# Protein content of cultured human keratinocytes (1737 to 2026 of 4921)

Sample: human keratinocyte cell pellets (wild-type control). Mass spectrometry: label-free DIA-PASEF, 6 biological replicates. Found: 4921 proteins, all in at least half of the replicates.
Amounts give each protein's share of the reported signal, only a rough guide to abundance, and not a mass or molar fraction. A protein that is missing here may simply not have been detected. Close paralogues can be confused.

rank,gene,description,amount (ppm),detected in
1737,SHMT1,"Serine hydroxymethyltransferase, cytosolic",66,6/6
1738,LSM1,U6 snRNA-associated Sm-like protein LSm1,66,6/6
1739,AGPS,"Alkyldihydroxyacetonephosphate synthase, peroxisomal",66,6/6
1740,DUSP14,Dual specificity protein phosphatase 14,66,6/6
1741,NDUFS5,NADH dehydrogenase [ubiquinone] iron-sulfur protein 5,66,6/6
1742,TMTC3,Protein O-mannosyl-transferase TMTC3,66,6/6
1743,MRPS31,Small ribosomal subunit protein mS31,66,6/6
1744,GDAP2,Ganglioside-induced differentiation-associated protein 2,66,5/6
1745,RANBP2,E3 SUMO-protein ligase RanBP2,65,6/6
1746,UBA2,SUMO-activating enzyme subunit 2,65,6/6
1747,GOLGA4,Golgin subfamily A member 4,65,6/6
1748,TXNRD2,"Thioredoxin reductase 2, mitochondrial",65,6/6
1749,DCTN3,Dynactin subunit 3,65,6/6
1750,PRPF40A,Pre-mRNA-processing factor 40 homolog A,65,6/6
1751,POGLUT1,Protein O-glucosyltransferase 1,65,6/6
1752,GLB1,Beta-galactosidase,65,6/6
1753,PTPN23,Tyrosine-protein phosphatase non-receptor type 23,65,6/6
1754,TAP2,Antigen peptide transporter 2,65,6/6
1755,COPS8,COP9 signalosome complex subunit 8,65,6/6
1756,CCDC124,Coiled-coil domain-containing protein 124,65,5/6
1757,MRPL46,Large ribosomal subunit protein mL46,65,6/6
1758,PPID,Peptidyl-prolyl cis-trans isomerase D,65,6/6
1759,NUP35,Nucleoporin NUP35,65,6/6
1760,CRYAB,Alpha-crystallin B chain,65,6/6
1761,NFKB2,Nuclear factor NF-kappa-B p100 subunit,65,6/6
1762,USP7,Ubiquitin carboxyl-terminal hydrolase 7,65,6/6
1763,TICAM2/TMED7,TIR domain-containing adapter molecule 2,65,6/6
1764,PFDN4,Prefoldin subunit 4,65,6/6
1765,DHRS7B,Dehydrogenase/reductase SDR family member 7B,65,6/6
1766,RAC2,Ras-related C3 botulinum toxin substrate 2,65,5/6
1767,BICD2,Protein bicaudal D homolog 2,64,6/6
1768,MAPK14,Mitogen-activated protein kinase 14,64,6/6
1769,SLC20A1,Sodium-dependent phosphate transporter 1,64,6/6
1770,DCTD,Deoxycytidylate deaminase,64,6/6
1771,ATP6AP1,V-type proton ATPase subunit S1,64,6/6
1772,DCTPP1,dCTP pyrophosphatase 1,64,6/6
1773,LPXN,Leupaxin,64,6/6
1774,CASP1,Caspase-1,64,6/6
1775,TTYH3,Protein tweety homolog 3,64,6/6
1776,COL7A1,Collagen alpha-1(VII) chain,64,6/6
1777,TMX2,Thioredoxin-related transmembrane protein 2,64,6/6
1778,FAM120A,Constitutive coactivator of PPAR-gamma-like protein 1,64,6/6
1779,PFKL,"ATP-dependent 6-phosphofructokinase, liver type",64,6/6
1780,UCHL1,Ubiquitin carboxyl-terminal hydrolase isozyme L1,64,6/6
1781,WIPI2,WD repeat domain phosphoinositide-interacting protein 2,64,4/6
1782,ARHGEF2,Rho guanine nucleotide exchange factor 2,64,6/6
1783,SNTB2,Beta-2-syntrophin,64,6/6
1784,NAE1,NEDD8-activating enzyme E1 regulatory subunit,64,6/6
1785,NAT10,RNA cytidine acetyltransferase,64,6/6
1786,PPP2R1B,Serine/threonine-protein phosphatase 2A 65 kDa regulatory subunit A beta isoform,64,5/6
1787,PRPF6,Pre-mRNA-processing factor 6,63,6/6
1788,ARFIP1,Arfaptin-1,63,6/6
1789,PNN,Pinin,63,6/6
1790,MAK16,Protein MAK16 homolog,63,6/6
1791,TXLNA,Alpha-taxilin,63,6/6
1792,FERMT1,Fermitin family homolog 1,63,6/6
1793,RAI14,Ankycorbin,63,6/6
1794,AGFG1,Arf-GAP domain and FG repeat-containing protein 1,63,6/6
1795,CAT,Catalase,63,6/6
1796,SLC16A3,Monocarboxylate transporter 4,63,6/6
1797,MAP2K2,Dual specificity mitogen-activated protein kinase kinase 2,63,6/6
1798,PMVK,Phosphomevalonate kinase,63,6/6
1799,ARHGAP17,Rho GTPase-activating protein 17,63,6/6
1800,SSRP1,FACT complex subunit SSRP1,63,6/6
1801,COX5A,"Cytochrome c oxidase subunit 5A, mitochondrial",63,6/6
1802,SEC24D,Protein transport protein Sec24D,63,6/6
1803,L1CAM,Neural cell adhesion molecule L1,63,6/6
1804,EIF2B5,Translation initiation factor eIF2B subunit epsilon,63,6/6
1805,PFDN6,Prefoldin subunit 6,63,6/6
1806,FRYL,Protein furry homolog-like,63,6/6
1807,TNFRSF10B,Tumor necrosis factor receptor superfamily member 10B,62,6/6
1808,MRPL28,Large ribosomal subunit protein bL28m,62,6/6
1809,BRIX1,Ribosome biogenesis protein BRX1 homolog,62,6/6
1810,PRKAR2A,cAMP-dependent protein kinase type II-alpha regulatory subunit,62,6/6
1811,CHERP,Calcium homeostasis endoplasmic reticulum protein,62,5/6
1812,GNA11,Guanine nucleotide-binding protein subunit alpha-11,62,6/6
1813,SLC25A22,Mitochondrial glutamate carrier 1,62,6/6
1814,MRPS5,Small ribosomal subunit protein uS5m,62,6/6
1815,GPC1,Glypican-1,62,6/6
1816,UCHL5,Ubiquitin carboxyl-terminal hydrolase isozyme L5,62,6/6
1817,CDH1,Cadherin-1,62,6/6
1818,EDF1,Endothelial differentiation-related factor 1,62,6/6
1819,AASDHPPT,L-aminoadipate-semialdehyde dehydrogenase-phosphopantetheinyl transferase,62,6/6
1820,COMMD2,COMM domain-containing protein 2,62,5/6
1821,MRPL21,Large ribosomal subunit protein bL21m,62,6/6
1822,GALT,Galactose-1-phosphate uridylyltransferase,62,6/6
1823,PAF1,RNA polymerase II-associated factor 1 homolog,62,6/6
1824,BAK1,Bcl-2 homologous antagonist/killer,62,6/6
1825,TP63,Tumor protein 63,62,6/6
1826,EMC7,Endoplasmic reticulum membrane protein complex subunit 7,62,6/6
1827,PLEK2,Pleckstrin-2,61,6/6
1828,ATP13A1,Endoplasmic reticulum transmembrane helix translocase,61,6/6
1829,FGFBP1,Fibroblast growth factor-binding protein 1,61,6/6
1830,APOE,Apolipoprotein E,61,6/6
1831,TAGLN,Transgelin,61,6/6
1832,XDH,Xanthine dehydrogenase/oxidase,61,6/6
1833,ISOC1,Isochorismatase domain-containing protein 1,61,6/6
1834,ASAP2,"Arf-GAP with SH3 domain, ANK repeat and PH domain-containing protein 2",61,6/6
1835,GYS1,"Glycogen [starch] synthase, muscle",61,6/6
1836,MCM7,DNA replication licensing factor MCM7,61,6/6
1837,GABARAP,Gamma-aminobutyric acid receptor-associated protein,61,6/6
1838,BCL2L13,Bcl-2-like protein 13,61,6/6
1839,LSM4,U6 snRNA-associated Sm-like protein LSm4,61,6/6
1840,EML4,Echinoderm microtubule-associated protein-like 4,61,6/6
1841,YARS2,"Tyrosine--tRNA ligase, mitochondrial",61,6/6
1842,MRPS10,Small ribosomal subunit protein uS10m,61,6/6
1843,GPX4,Phospholipid hydroperoxide glutathione peroxidase GPX4,61,6/6
1844,MRPS26,Small ribosomal subunit protein mS26,61,6/6
1845,ALDH16A1,Aldehyde dehydrogenase family 16 member A1,61,6/6
1846,HIP1R,Huntingtin-interacting protein 1-related protein,61,6/6
1847,ADRM1,Proteasomal ubiquitin receptor ADRM1,61,6/6
1848,CCDC6,Coiled-coil domain-containing protein 6,61,6/6
1849,SKIC8,Superkiller complex protein 8,61,6/6
1850,GADD45GIP1,Large ribosomal subunit protein mL64,61,6/6
1851,LUC7L3,Luc7-like protein 3,61,6/6
1852,SNU13,NHP2-like protein 1,61,6/6
1853,YTHDF2,YTH domain-containing family protein 2,61,6/6
1854,WDR12,Ribosome biogenesis protein WDR12,60,6/6
1855,CAV2,Caveolin-2,60,5/6
1856,MYLK,"Myosin light chain kinase, smooth muscle",60,5/6
1857,PKP2,Plakophilin-2,60,6/6
1858,RBX1,E3 ubiquitin-protein ligase RBX1,60,6/6
1859,UQCRB,Cytochrome b-c1 complex subunit 7,60,6/6
1860,SLC38A5,Sodium-coupled neutral amino acid transporter 5,60,6/6
1861,TRIP11,Thyroid receptor-interacting protein 11,60,6/6
1862,EIF2B3,Translation initiation factor eIF2B subunit gamma,60,6/6
1863,SCD,Stearoyl-CoA desaturase,60,6/6
1864,GAA,Lysosomal alpha-glucosidase,60,6/6
1865,PKP1,Plakophilin-1,60,6/6
1866,ARPC5L,Actin-related protein 2/3 complex subunit 5-like protein,60,6/6
1867,LAMTOR3,Ragulator complex protein LAMTOR3,60,5/6
1868,KLC2,Kinesin light chain 2,60,6/6
1869,RELA,Transcription factor p65,60,6/6
1870,MIA3,Transport and Golgi organization protein 1 homolog,60,6/6
1871,MPZL1,Myelin protein zero-like protein 1,60,6/6
1872,IGBP1,Immunoglobulin-binding protein 1,60,6/6
1873,THOP1,Thimet oligopeptidase,60,6/6
1874,CDC34,Ubiquitin-conjugating enzyme E2 R1,60,6/6
1875,NLN,"Neurolysin, mitochondrial",60,6/6
1876,PRPF4,U4/U6 small nuclear ribonucleoprotein Prp4,60,6/6
1877,TCOF1,Treacle protein,59,6/6
1878,CERS2,Ceramide synthase 2,59,6/6
1879,CST3,Cystatin-C,59,6/6
1880,EIF1,Eukaryotic translation initiation factor 1,59,6/6
1881,LANCL1,Glutathione S-transferase LANCL1,59,6/6
1882,SCO2,"Protein SCO2 homolog, mitochondrial",59,6/6
1883,SMU1,WD40 repeat-containing protein SMU1,59,5/6
1884,ECPAS,Proteasome adapter and scaffold protein ECM29,59,6/6
1885,PPFIBP1,Liprin-beta-1,59,6/6
1886,NDUFS4,"NADH dehydrogenase [ubiquinone] iron-sulfur protein 4, mitochondrial",59,6/6
1887,GMPR2,GMP reductase 2,59,6/6
1888,ASS1,Argininosuccinate synthase,59,6/6
1889,IMPDH1,Inosine-5'-monophosphate dehydrogenase 1,59,6/6
1890,MRPL39,Large ribosomal subunit protein mL39,59,6/6
1891,EIF4G3,Eukaryotic translation initiation factor 4 gamma 3,59,6/6
1892,EVPL,Envoplakin,59,6/6
1893,UBQLN1,Ubiquilin-1,59,6/6
1894,DNAJB6,DnaJ homolog subfamily B member 6,59,6/6
1895,COPG2,Coatomer subunit gamma-2,59,6/6
1896,MICAL2,[F-actin]-monooxygenase MICAL2,59,6/6
1897,MAGED2,Melanoma-associated antigen D2,59,6/6
1898,HNRNPH2,Heterogeneous nuclear ribonucleoprotein H2,59,6/6
1899,TNFRSF10A,Tumor necrosis factor receptor superfamily member 10A,59,6/6
1900,MRPS15,Small ribosomal subunit protein uS15m,59,6/6
1901,ALG5,Dolichyl-phosphate beta-glucosyltransferase,59,6/6
1902,VPS16,Vacuolar protein sorting-associated protein 16 homolog,59,6/6
1903,CHLSN,Protein cholesin,59,6/6
1904,SH3BGRL,Adapter SH3BGRL,59,6/6
1905,TPMT,Thiopurine S-methyltransferase,58,6/6
1906,NFKB1,Nuclear factor NF-kappa-B p105 subunit,58,6/6
1907,DUSP3,Dual specificity protein phosphatase 3,58,6/6
1908,SDC1,Syndecan-1,58,6/6
1909,RHEB,GTP-binding protein Rheb,58,6/6
1910,FEN1,Flap endonuclease 1,58,6/6
1911,SERPINB13,Serpin B13,58,6/6
1912,MRPL48,Large ribosomal subunit protein mL48,58,6/6
1913,SAMM50,Sorting and assembly machinery component 50 homolog,58,6/6
1914,RCOR1,REST corepressor 1,58,6/6
1915,TRAPPC1,Trafficking protein particle complex subunit 1,58,6/6
1916,BAG6,Large proline-rich protein BAG6,58,6/6
1917,SF3B6,Splicing factor 3B subunit 6,58,6/6
1918,CCN1,CCN family member 1,58,6/6
1919,CSRP2,Cysteine and glycine-rich protein 2,58,6/6
1920,PPP1R12A,Protein phosphatase 1 regulatory subunit 12A,58,6/6
1921,EXOC6B,Exocyst complex component 6B,58,6/6
1922,BABAM2,BRISC and BRCA1-A complex member 2,58,6/6
1923,PFKM,"ATP-dependent 6-phosphofructokinase, muscle type",58,5/6
1924,UBE2Z,Ubiquitin-conjugating enzyme E2 Z,58,6/6
1925,DDX19A,ATP-dependent RNA helicase DDX19A,58,6/6
1926,TUBA4B,Tubulin-like protein alpha-4B,58,5/6
1927,DCPS,m7GpppX diphosphatase,58,6/6
1928,FIP1L1,Pre-mRNA 3'-end-processing factor FIP1,58,6/6
1929,IGF2BP3,Insulin-like growth factor 2 mRNA-binding protein 3,57,6/6
1930,DNAJC13,DnaJ homolog subfamily C member 13,57,6/6
1931,GGT3P/GGT1/GGT2P,Putative glutathione hydrolase 3 proenzyme,57,6/6
1932,NDUFAF4,NADH dehydrogenase [ubiquinone] 1 alpha subcomplex assembly factor 4,57,6/6
1933,WASHC2A/WASHC2C,WASH complex subunit 2A,57,6/6
1934,RPS27L,Ribosomal protein eS27-like,57,6/6
1935,RPAP3,RNA polymerase II-associated protein 3,57,6/6
1936,METTL13,eEF1A lysine and N-terminal methyltransferase,57,6/6
1937,ENOPH1,Enolase-phosphatase E1,57,6/6
1938,HTRA2,"Serine protease HTRA2, mitochondrial",57,6/6
1939,GTF2F2,General transcription factor IIF subunit 2,57,6/6
1940,QKI,KH domain-containing RNA-binding protein QKI,57,6/6
1941,CSNK2A2,Casein kinase II subunit alpha',57,6/6
1942,HAUS8,HAUS augmin-like complex subunit 8,57,5/6
1943,BCS1L,Mitochondrial chaperone BCS1,57,6/6
1944,SRP19,Signal recognition particle 19 kDa protein,57,6/6
1945,NIT1,Deaminated glutathione amidase,57,6/6
1946,UQCRQ,Cytochrome b-c1 complex subunit 8,57,6/6
1947,GM2A,Ganglioside GM2 activator,57,6/6
1948,LIN7C,Protein lin-7 homolog C,57,6/6
1949,SCAMP1,Secretory carrier-associated membrane protein 1,57,6/6
1950,MRPL47,Large ribosomal subunit protein uL29m,57,6/6
1951,SUPV3L1,"ATP-dependent RNA helicase SUPV3L1, mitochondrial",57,6/6
1952,STX4,Syntaxin-4,57,6/6
1953,CTBP2,C-terminal-binding protein 2,57,6/6
1954,SEC63,Translocation protein SEC63 homolog,56,6/6
1955,SAR1B,Small COPII coat GTPase SAR1B,56,5/6
1956,UBFD1,Ubiquitin domain-containing protein UBFD1,56,6/6
1957,RRAGA,Ras-related GTP-binding protein A,56,6/6
1958,GAK,Cyclin-G-associated kinase,56,6/6
1959,MRPL1,Large ribosomal subunit protein uL1m,56,6/6
1960,NAPG,Gamma-soluble NSF attachment protein,56,6/6
1961,COPS2,COP9 signalosome complex subunit 2,56,6/6
1962,PYCR1,"Pyrroline-5-carboxylate reductase 1, mitochondrial",56,6/6
1963,DOHH,Deoxyhypusine hydroxylase,56,5/6
1964,PPHLN1,Periphilin-1,56,5/6
1965,DERL1,Derlin-1,56,6/6
1966,RAP2C,Ras-related protein Rap-2c,56,6/6
1967,SLC35F6,Solute carrier family 35 member F6,56,6/6
1968,PITPNA,Phosphatidylinositol transfer protein alpha isoform,56,6/6
1969,GOLGB1,Golgin subfamily B member 1,56,6/6
1970,GOLGA3,Golgin subfamily A member 3,56,6/6
1971,STXBP1,Syntaxin-binding protein 1,56,6/6
1972,CDC123,Translation initiation factor eIF2 assembly protein,56,6/6
1973,SEC62,Translocation protein SEC62,56,6/6
1974,INPP4B,Inositol polyphosphate 4-phosphatase type II,56,6/6
1975,PPCS,Phosphopantothenate--cysteine ligase,56,6/6
1976,ILVBL,2-hydroxyacyl-CoA lyase 2,56,6/6
1977,EIF2B4,Translation initiation factor eIF2B subunit delta,56,6/6
1978,MCM5,DNA replication licensing factor MCM5,56,6/6
1979,ALG1,Chitobiosyldiphosphodolichol beta-mannosyltransferase,56,6/6
1980,ZC3H15,Zinc finger CCCH domain-containing protein 15,56,6/6
1981,HCCS,Holocytochrome c-type synthase,56,5/6
1982,NDUFV3,"NADH dehydrogenase [ubiquinone] flavoprotein 3, mitochondrial",56,6/6
1983,CORO2A,Coronin-2A,55,6/6
1984,ARHGEF7,Rho guanine nucleotide exchange factor 7,55,6/6
1985,STK3,Serine/threonine-protein kinase 3,55,6/6
1986,EIF4B,Eukaryotic translation initiation factor 4B,55,6/6
1987,RAB35,Ras-related protein Rab-35,55,6/6
1988,MRPL43,Large ribosomal subunit protein mL43,55,6/6
1989,ERGIC1,Endoplasmic reticulum-Golgi intermediate compartment protein 1,55,6/6
1990,NMD3,60S ribosomal export protein NMD3,55,6/6
1991,NDUFB9,NADH dehydrogenase [ubiquinone] 1 beta subcomplex subunit 9,55,6/6
1992,GTPBP1,GTP-binding protein 1,55,6/6
1993,FPGS,"Folylpolyglutamate synthase, mitochondrial",55,6/6
1994,SYNE1,Nesprin-1,55,6/6
1995,NUDT9,"ADP-ribose pyrophosphatase, mitochondrial",55,6/6
1996,MYORG,Myogenesis-regulating glycosidase,55,6/6
1997,GSR,"Glutathione reductase, mitochondrial",55,6/6
1998,NFU1,"NFU1 iron-sulfur cluster scaffold homolog, mitochondrial",55,6/6
1999,NTPCR,Cancer-related nucleoside-triphosphatase,55,6/6
2000,STRN,Striatin,55,6/6
2001,RIGI,Antiviral innate immune response receptor RIG-I,55,6/6
2002,SNRPA,U1 small nuclear ribonucleoprotein A,55,6/6
2003,PURA,Transcriptional activator protein Pur-alpha,55,6/6
2004,AGA,N(4)-(beta-N-acetylglucosaminyl)-L-asparaginase,55,5/6
2005,EXOC2,Exocyst complex component 2,55,6/6
2006,NADK2,"NAD kinase 2, mitochondrial",55,6/6
2007,PPL,Periplakin,55,6/6
2008,NOL7,U3 small nucleolar RNA-associated protein NOL7,54,6/6
2009,GMDS,"GDP-mannose 4,6 dehydratase",54,6/6
2010,DAPP1,Dual adapter for phosphotyrosine and 3-phosphotyrosine and 3-phosphoinositide,54,6/6
2011,GNPDA1,Glucosamine-6-phosphate deaminase 1,54,6/6
2012,DIABLO,Diablo IAP-binding mitochondrial protein,54,6/6
2013,DCUN1D1,DCN1-like protein 1,54,6/6
2014,GATD3,"Glutamine amidotransferase-like class 1 domain-containing protein 3, mitochondrial",54,6/6
2015,RABGGTA,Geranylgeranyl transferase type-2 subunit alpha,54,6/6
2016,GALNT7,N-acetylgalactosaminyltransferase 7,54,6/6
2017,DOCK9,Dedicator of cytokinesis protein 9,54,6/6
2018,MX1,Interferon-induced GTP-binding protein Mx1,54,6/6
2019,MRPL58,Large ribosomal subunit protein mL62,54,6/6
2020,NECAP2,Adaptin ear-binding coat-associated protein 2,54,6/6
2021,A2ML1,Alpha-2-macroglobulin-like protein 1,54,6/6
2022,HLA-C,"HLA class I histocompatibility antigen, C alpha chain",54,6/6
2023,SON,Protein SON,54,6/6
2024,RPL7L1,Ribosomal protein uL30-like,54,6/6
2025,RRAS2,Ras-related protein R-Ras2,54,6/6
2026,NEMF,Ribosome quality control complex subunit NEMF,54,6/6